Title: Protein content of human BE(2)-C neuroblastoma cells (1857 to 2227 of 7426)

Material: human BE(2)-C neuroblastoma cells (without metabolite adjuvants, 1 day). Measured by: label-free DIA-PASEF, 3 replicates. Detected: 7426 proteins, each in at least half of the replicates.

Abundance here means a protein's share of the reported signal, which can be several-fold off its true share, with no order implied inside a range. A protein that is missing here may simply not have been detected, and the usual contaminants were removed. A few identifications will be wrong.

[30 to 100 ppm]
symbol	protein
AAAS	Aladin
ABAT	4-aminobutyrate aminotransferase, mitochondrial
ABCB10	ATP-binding cassette sub-family B member 10, mitochondrial
ABCB6	ATP-binding cassette sub-family B member 6
ACACA	Acetyl-CoA carboxylase 1
ACE	Angiotensin-converting enzyme
ACOT8	Acyl-coenzyme A thioesterase 8
ADAM10	Disintegrin and metalloproteinase domain-containing protein 10
ADISSP	Adipose-secreted signaling protein
AHCYL1	S-adenosylhomocysteine hydrolase-like protein 1
AIP	AH receptor-interacting protein
ALDH6A1	Methylmalonate-semialdehyde/malonate-semialdehyde dehydrogenase [acylating], mitochondrial
AP1M2	AP-1 complex subunit mu-2
AP1S1	AP-1 complex subunit sigma-1A
AP2A1	AP-2 complex subunit alpha-1
AQR	RNA helicase aquarius
ARF6	ADP-ribosylation factor 6
ARMCX3	Armadillo repeat-containing X-linked protein 3
ARRB1	Beta-arrestin-1
ATOX1	Copper transport protein ATOX1
ATP6V1C1	V-type proton ATPase subunit C 1
ATP6V1D	V-type proton ATPase subunit D
AUH	Methylglutaconyl-CoA hydratase, mitochondrial
B2M	Beta-2-microglobulin
BANF1	Barrier-to-autointegration factor
BCKDHB	2-oxoisovalerate dehydrogenase subunit beta, mitochondrial
BCL7B	B-cell CLL/lymphoma 7 protein family member B
BCL9L	B-cell CLL/lymphoma 9-like protein
BDH1	D-beta-hydroxybutyrate dehydrogenase, mitochondrial
BLMH	Bleomycin hydrolase
BMS1	Ribosome biogenesis protein BMS1 homolog
BPHL	Serine hydrolase BPHL
BUD31	Protein BUD31 homolog
BYSL	Bystin
C3	Complement C3
CALD1	Caldesmon
CALM1	Calmodulin-1
CAMKV	CaM kinase-like vesicle-associated protein
CAMSAP1	Calmodulin-regulated spectrin-associated protein 1
CAPN2	Calpain-2 catalytic subunit
CAPNS1	Calpain small subunit 1
CAPZA2	F-actin-capping protein subunit alpha-2
CASP3	Caspase-3
CASP6	Caspase-6
CBFB	Core-binding factor subunit beta
CCAR1	Cell division cycle and apoptosis regulator protein 1
CD320	CD320 antigen
CDC34	Ubiquitin-conjugating enzyme E2 R1
CDK11B	Cyclin-dependent kinase 11B
CDK6	Cyclin-dependent kinase 6
CEP170	Centrosomal protein of 170 kDa
CFAP20	Cilia- and flagella-associated protein 20
CISD1	CDGSH iron-sulfur domain-containing protein 1
CKAP5	Cytoskeleton-associated protein 5
CLCC1	Chloride channel CLIC-like protein 1
CLPX	ATP-dependent clpX-like chaperone, mitochondrial
CLTB	Clathrin light chain B
CMAS	N-acylneuraminate cytidylyltransferase
CNOT1	CCR4-NOT transcription complex subunit 1
CNRIP1	CB1 cannabinoid receptor-interacting protein 1
COASY	Bifunctional coenzyme A synthase
COMT	Catechol O-methyltransferase
COPS8	COP9 signalosome complex subunit 8
COQ7	NADPH-dependent 3-demethoxyubiquinone 3-hydroxylase, mitochondrial
COQ8A	Atypical kinase COQ8A, mitochondrial
COX15	Heme A synthase COX15
COX20	Cytochrome c oxidase assembly protein COX20, mitochondrial
CPD	Carboxypeptidase D
CPSF3	Cleavage and polyadenylation specificity factor subunit 3
CPT1A	Carnitine O-palmitoyltransferase 1, liver isoform
CROCC	Rootletin
CRYZ	Quinone oxidoreductase
CSK	Tyrosine-protein kinase CSK
CSNK1A1	Casein kinase I isoform alpha
CSNK2B	Casein kinase II subunit beta
CSTF3	Cleavage stimulation factor subunit 3
CTPS2	CTP synthase 2
CTSC	Dipeptidyl peptidase 1
CUL1	Cullin-1
CUL4B	Cullin-4B
CYB5A	Cytochrome b5
CYB5R1	NADH-cytochrome b5 reductase 1
CYFIP1	Cytoplasmic FMR1-interacting protein 1
CYFIP2	Cytoplasmic FMR1-interacting protein 2
DBNL	Drebrin-like protein
DBT	Lipoamide acyltransferase component of branched-chain alpha-keto acid dehydrogenase complex, mitochondrial
DCAF13	DDB1- and CUL4-associated factor 13
DDX31	ATP-dependent DNA helicase DDX31
DDX51	ATP-dependent RNA helicase DDX51
DHCR24	Delta(24)-sterol reductase
DIABLO	Diablo IAP-binding mitochondrial protein
DIS3	Exosome complex exonuclease RRP44
DNAJB1	DnaJ homolog subfamily B member 1
DNAJC2	DnaJ homolog subfamily C member 2
DNAJC7	DnaJ homolog subfamily C member 7
DRAP1	Dr1-associated corepressor
DRG1	Developmentally-regulated GTP-binding protein 1
DYNC1LI2	Cytoplasmic dynein 1 light intermediate chain 2
EARS2	Nondiscriminating glutamyl-tRNA synthetase EARS2, mitochondrial
ECE1	Endothelin-converting enzyme 1
ECHDC1	Ethylmalonyl-CoA decarboxylase
ECSIT	Evolutionarily conserved signaling intermediate in Toll pathway, mitochondrial
EIF2B3	Translation initiation factor eIF2B subunit gamma
EMC2	ER membrane protein complex subunit 2
EMC3	ER membrane protein complex subunit 3
EMC7	Endoplasmic reticulum membrane protein complex subunit 7
EMILIN1	EMILIN-1
ENSA	Alpha-endosulfine
ENY2	Transcription and mRNA export factor ENY2
EPB41	Protein 4.1
EPB41L1	Band 4.1-like protein 1
ERG28	Ergosterol biosynthetic protein 28 homolog
ESF1	ESF1 homolog
EXOSC10	Exosome complex component 10
EXOSC5	Exosome complex component RRP46
FAM120A	Constitutive coactivator of PPAR-gamma-like protein 1
FAM50A	Protein FAM50A
FANCI	Fanconi anemia group I protein
FARP1	FERM, ARHGEF and pleckstrin domain-containing protein 1
FHL1	Four and a half LIM domains protein 1
FIP1L1	Pre-mRNA 3'-end-processing factor FIP1
FLOT2	Flotillin-2
FOXK1	Forkhead box protein K1
FTL	Ferritin light chain
FTO	Alpha-ketoglutarate-dependent dioxygenase FTO
GAPVD1	GTPase-activating protein and VPS9 domain-containing protein 1
GDAP1	Ganglioside-induced differentiation-associated protein 1
GDPD1	Lysophospholipase D GDPD1
GFUS	GDP-L-fucose synthase
GNA13	Guanine nucleotide-binding protein subunit alpha-13
GNAQ	Guanine nucleotide-binding protein G(q) subunit alpha
GNL2	Nucleolar GTP-binding protein 2
GNL3L	Guanine nucleotide-binding protein-like 3-like protein
GNPNAT1	Glucosamine 6-phosphate N-acetyltransferase
GPAA1	GPI-anchor transamidase component GPAA1
GTF3C3	General transcription factor 3C polypeptide 3
GUK1	Guanylate kinase
GYG1	Glycogenin-1
HEXA	Beta-hexosaminidase subunit alpha
HEXB	Beta-hexosaminidase subunit beta
HIBADH	3-hydroxyisobutyrate dehydrogenase, mitochondrial
HINT2	Adenosine 5'-monophosphoramidase HINT2
HLA-A	HLA class I histocompatibility antigen, A alpha chain
HMGN3	High mobility group nucleosome-binding domain-containing protein 3
IGFBP2	Insulin-like growth factor-binding protein 2
ILKAP	Integrin-linked kinase-associated serine/threonine phosphatase 2C
IMP4	U3 small nucleolar ribonucleoprotein protein IMP4
KDELR1	ER lumen protein-retaining receptor 1
KIF21B	Kinesin-like protein KIF21B
KLC4	Kinesin light chain 4
LAMC1	Laminin subunit gamma-1
LARP4	La-related protein 4
LAS1L	Ribosomal biogenesis protein LAS1L
LIMCH1	LIM and calponin homology domains-containing protein 1
LNPK	Endoplasmic reticulum junction formation protein lunapark
LSG1	Large subunit GTPase 1 homolog
LSM14A	Protein LSM14 homolog A
LSM3	U6 snRNA-associated Sm-like protein LSm3
LSS	Lanosterol synthase
LTA4H	Leukotriene A-4 hydrolase
LUC7L3	Luc7-like protein 3
LYAR	Cell growth-regulating nucleolar protein
MAB21L1	Putative nucleotidyltransferase MAB21L1
MAGT1	Dolichyl-diphosphooligosaccharide--protein glycosyltransferase subunit MAGT1
MAIP1	m-AAA protease-interacting protein 1, mitochondrial
MAP7D3	MAP7 domain-containing protein 3
MARK2	Serine/threonine-protein kinase MARK2
MARS2	Methionine--tRNA ligase, mitochondrial
MAT2B	Methionine adenosyltransferase 2 subunit beta
MBD3	Methyl-CpG-binding domain protein 3
MCU	Calcium uniporter protein, mitochondrial
ME1	NADP-dependent malic enzyme
MFAP1	Microfibrillar-associated protein 1
MGME1	Mitochondrial genome maintenance exonuclease 1
MINPP1	Multiple inositol polyphosphate phosphatase 1
MPDU1	Mannose-P-dolichol utilization defect 1 protein
MRE11	Double-strand break repair protein MRE11
MRPL14	Large ribosomal subunit protein uL14m
MRPL20	Large ribosomal subunit protein bL20m
MRPL49	Large ribosomal subunit protein mL49
MRPL51	Large ribosomal subunit protein mL51
MRPL55	Large ribosomal subunit protein mL55
MRPS9	Small ribosomal subunit protein uS9m
MSMO1	Methylsterol monooxygenase 1
MT-ND4	NADH-ubiquinone oxidoreductase chain 4
NAA25	N-alpha-acetyltransferase 25, NatB auxiliary subunit
NAGA	Alpha-N-acetylgalactosaminidase
NCS1	Neuronal calcium sensor 1
NDUFAF1	Complex I intermediate-associated protein 30, mitochondrial
NDUFB6	NADH dehydrogenase [ubiquinone] 1 beta subcomplex subunit 6
NDUFB8	NADH dehydrogenase [ubiquinone] 1 beta subcomplex subunit 8, mitochondrial
NDUFS4	NADH dehydrogenase [ubiquinone] iron-sulfur protein 4, mitochondrial
NEDD8	Ubiquitin-like protein NEDD8
NENF	Neudesin
NFU1	NFU1 iron-sulfur cluster scaffold homolog, mitochondrial
NIPSNAP3A	Protein NipSnap homolog 3A
NOL4L	Nucleolar protein 4-like
NOL6	Nucleolar protein 6
NOL7	U3 small nucleolar RNA-associated protein NOL7
NOP14	Nucleolar protein 14
NOP53	Ribosome biogenesis protein NOP53
NPLOC4	Nuclear protein localization protein 4 homolog
NSA2	Ribosome biogenesis protein NSA2 homolog
NUDT19	Acyl-coenzyme A diphosphatase NUDT19
NUP153	Nuclear pore complex protein Nup153
NUP35	Nucleoporin NUP35
OBI1	ORC ubiquitin ligase 1
OGDHL	2-oxoglutarate dehydrogenase-like, mitochondrial
OSBP	Oxysterol-binding protein 1
OSTC	Oligosaccharyltransferase complex subunit OSTC
P0DN79	
PALS2	Protein PALS2
PAPOLA	Poly(A) polymerase alpha
PCID2	PCI domain-containing protein 2
PCYOX1	Prenylcysteine oxidase 1
PDCD4	Programmed cell death protein 4
PDCD6IP	Programmed cell death 6-interacting protein
PDE12	2',5'-phosphodiesterase 12
PDXK	Pyridoxal kinase
PEF1	Peflin
PGM3	Phosphoacetylglucosamine mutase
PHPT1	14 kDa phosphohistidine phosphatase
PIGS	GPI-anchor transamidase component PIGS
PIN4	Peptidyl-prolyl cis-trans isomerase NIMA-interacting 4
PITRM1	Presequence protease, mitochondrial
PMVK	Phosphomevalonate kinase
POFUT1	GDP-fucose protein O-fucosyltransferase 1
POGLUT2	Protein O-glucosyltransferase 2
POGZ	Pogo transposable element with ZNF domain
POLD1	DNA polymerase delta catalytic subunit
POLDIP2	Polymerase delta-interacting protein 2
POLE3	DNA polymerase epsilon subunit 3
POLR1D	DNA-directed RNA polymerases I and III subunit RPAC2
POLR1E	DNA-directed RNA polymerase I subunit RPA49
PPIH	Peptidyl-prolyl cis-trans isomerase H
PPP1CC	Serine/threonine-protein phosphatase PP1-gamma catalytic subunit
PPP2R5C	Serine/threonine-protein phosphatase 2A 56 kDa regulatory subunit gamma isoform
PPP2R5D	Serine/threonine-protein phosphatase 2A 56 kDa regulatory subunit delta isoform
PPP2R5E	Serine/threonine-protein phosphatase 2A 56 kDa regulatory subunit epsilon isoform
PPP4C	Serine/threonine-protein phosphatase 4 catalytic subunit
PPP6R3	Serine/threonine-protein phosphatase 6 regulatory subunit 3
PREPL	Prolyl endopeptidase-like
PRPF40A	Pre-mRNA-processing factor 40 homolog A
PRPSAP2	Phosphoribosyl pyrophosphate synthase-associated protein 2
PSMG1	Proteasome assembly chaperone 1
PTDSS1	Phosphatidylserine synthase 1
PTPN11	Tyrosine-protein phosphatase non-receptor type 11
PYGM	Glycogen phosphorylase, muscle form
PYM1	Partner of Y14 and mago
QKI	KH domain-containing RNA-binding protein QKI
RAB2B	Ras-related protein Rab-2B
RAB3C	Ras-related protein Rab-3C
RAB8A	Ras-related protein Rab-8A
RABGGTB	Geranylgeranyl transferase type-2 subunit beta
RAD21	Double-strand-break repair protein rad21 homolog
RAD50	DNA repair protein RAD50
RAE1	mRNA export factor RAE1
RANBP3	Ran-binding protein 3
RANBP6	Ran-binding protein 6
RAP1B	Ras-related protein Rap-1b
RBM10	RNA-binding protein 10
RBM12B	RNA-binding protein 12B
RBM25	RNA-binding protein 25
RCL1	RNA 3'-terminal phosphate cyclase-like protein
RCN1	Reticulocalbin-1
RCOR1	REST corepressor 1
RDX	Radixin
RFK	Riboflavin kinase
RPA2	Replication protein A 32 kDa subunit
RPF1	Ribosome production factor 1
RPL26L1	Ribosomal protein uL24-like
RPRD1B	Regulation of nuclear pre-mRNA domain-containing protein 1B
RSL24D1	Probable ribosome biogenesis protein RLP24
S100A11	Protein S100-A11
SARM1	NAD(+) hydrolase SARM1
SCD	Stearoyl-CoA desaturase
SCO1	Protein SCO1 homolog, mitochondrial
SDF4	45 kDa calcium-binding protein
SDHD	Succinate dehydrogenase [ubiquinone] cytochrome b small subunit, mitochondrial
SEC63	Translocation protein SEC63 homolog
SEPHS1	Selenide, water dikinase 1
SEPTIN6	Septin-6
SH3BGRL3	SH3 domain-binding glutamic acid-rich-like protein 3
SHROOM3	Protein Shroom3
SIGMAR1	Sigma non-opioid intracellular receptor 1
SLC25A10	Mitochondrial dicarboxylate carrier
SLC30A7	Zinc transporter 7
SLC35F6	Solute carrier family 35 member F6
SLC38A1	Sodium-coupled neutral amino acid symporter 1
SLC39A14	Metal cation symporter ZIP14
SLC5A6	Sodium-dependent multivitamin transporter
SMARCD2	SWI/SNF-related matrix-associated actin-dependent regulator of chromatin subfamily D member 2
SMC2	Structural maintenance of chromosomes protein 2
SMC4	Structural maintenance of chromosomes protein 4
SNX12	Sorting nexin-12
SNX5	Sorting nexin-5
SPRY4	Protein sprouty homolog 4
SRSF11	Serine/arginine-rich splicing factor 11
SSBP2	Single-stranded DNA-binding protein 2
STAT1	Signal transducer and activator of transcription 1-alpha/beta
STAU1	Double-stranded RNA-binding protein Staufen homolog 1
STUB1	E3 ubiquitin-protein ligase CHIP
SUGP2	SURP and G-patch domain-containing protein 2
SUN1	SUN domain-containing protein 1
SUPT5H	Transcription elongation factor SPT5
SUPV3L1	ATP-dependent RNA helicase SUPV3L1, mitochondrial
SURF6	Surfeit locus protein 6
SYNGR1	Synaptogyrin-1
SYT2	Synaptotagmin-2
TARS2	Threonine--tRNA ligase, mitochondrial
TBCC	Tubulin-specific chaperone C
TBL1X	F-box-like/WD repeat-containing protein TBL1X
TCOF1	Treacle protein
TERF2IP	Telomeric repeat-binding factor 2-interacting protein 1
TEX10	Testis-expressed protein 10
TFB2M	Dimethyladenosine transferase 2, mitochondrial
THEM6	Protein THEM6
THOC2	THO complex subunit 2
THOC3	THO complex subunit 3
THOP1	Thimet oligopeptidase
TIAL1	Nucleolysin TIAR
TIPRL	TIP41-like protein
TM9SF4	Transmembrane 9 superfamily member 4
TMED5	Transmembrane emp24 domain-containing protein 5
TMEM109	Voltage-gated monoatomic cation channel TMEM109
TMEM160	Transmembrane protein 160
TMEM230	Transmembrane protein 230
TMEM30A	Cell cycle control protein 50A
TMOD1	Tropomodulin-1
TMX3	Protein disulfide-isomerase TMX3
TNPO2	Transportin-2
TOR1A	Torsin-1A
TOR1AIP2	Torsin-1A-interacting protein 2
TPP1	Tripeptidyl-peptidase 1
TRABD	TraB domain-containing protein
TRIP13	Pachytene checkpoint protein 2 homolog
TRMT6	tRNA (adenine(58)-N(1))-methyltransferase non-catalytic subunit TRM6
TSN	Translin
TSPYL5	Testis-specific Y-encoded-like protein 5
TSR1	Pre-rRNA-processing protein TSR1 homolog
TTC1	Tetratricopeptide repeat protein 1
TUBG1	Tubulin gamma-1 chain
TXNL4A	Thioredoxin-like protein 4A
UBA5	Ubiquitin-like modifier-activating enzyme 5
UGDH	UDP-glucose 6-dehydrogenase
UGGT2	UDP-glucose:glycoprotein glucosyltransferase 2
UNC45A	Protein unc-45 homolog A
UQCC1	Ubiquinol-cytochrome c reductase complex assembly factor 1
UQCC2	Ubiquinol-cytochrome c reductase complex assembly factor 2
URB1	Nucleolar pre-ribosomal-associated protein 1
USO1	General vesicular transport factor p115
USP36	Ubiquitin carboxyl-terminal hydrolase 36
USP39	Ubiquitin carboxyl-terminal hydrolase 39
UTP20	Small subunit processome component 20 homolog
UTP3	Something about silencing protein 10
UTP6	U3 small nucleolar RNA-associated protein 6 homolog
VASP	Vasodilator-stimulated phosphoprotein
VIPAS39	Spermatogenesis-defective protein 39 homolog
VKORC1L1	Vitamin K epoxide reductase complex subunit 1-like protein 1
XAB2	Pre-mRNA-splicing factor SYF1
XPNPEP1	Xaa-Pro aminopeptidase 1
XPNPEP3	Xaa-Pro aminopeptidase 3
XPO7	Exportin-7
XRCC1	DNA repair protein XRCC1
YES1	Tyrosine-protein kinase Yes
YTHDC1	YTH domain-containing protein 1
ZC3H14	Zinc finger CCCH domain-containing protein 14
ZC3HAV1L	Zinc finger CCCH-type antiviral protein 1-like
ZMYM2	Zinc finger MYM-type protein 2
ZMYM3	Zinc finger MYM-type protein 3
ZYX	Zyxin